## NP_001231061.1 – serpin H1 precursor in Sus scrofa

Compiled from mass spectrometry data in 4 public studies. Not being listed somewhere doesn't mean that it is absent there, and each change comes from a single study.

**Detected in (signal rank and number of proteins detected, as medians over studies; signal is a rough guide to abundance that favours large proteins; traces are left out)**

• mandibular alveolar bone [rank 8 of 400 (1 study)]
• maxillary alveolar bone [rank 10 of 430 (1 study)]
• muscle satellite cells [rank 74 of 2700 (1 study)]
• skeletal muscle (upper arm) [rank 120 of 1600 (1 study)]
• skeletal muscle (thigh) [rank 130 of 1700 (1 study)]
• skeletal muscle [rank 160 of 1800 (2 studies, 140 to 170)]
• heart [rank 270 of 1300 (2 studies, 170 to 380)]
• biceps femoris muscle [rank 230 of 910 (1 study)]
• triceps brachii muscle [rank 280 of 950 (1 study)]

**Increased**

• skeletal muscle of domestic pigs | DMD exon 52 deletion vs wild type, 4 months old | 3.4× (n=4)